# pepQ (Xaa-Pro dipeptidase) in Proteus mirabilis

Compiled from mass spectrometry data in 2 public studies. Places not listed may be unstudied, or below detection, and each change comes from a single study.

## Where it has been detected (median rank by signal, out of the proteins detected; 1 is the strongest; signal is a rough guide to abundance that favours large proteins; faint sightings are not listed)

- biofilm (Proteus mirabilis with Escherichia coli): no. 330 of 5300 (1 study)
- biofilm (Proteus mirabilis with Escherichia coli with Enterococcus faecalis): no. 380 of 5700 (1 study)
- biofilm (Proteus mirabilis with Enterococcus faecalis): no. 370 of 5000 (1 study)
- cultured cells: no. 440 of 1700 (1 study)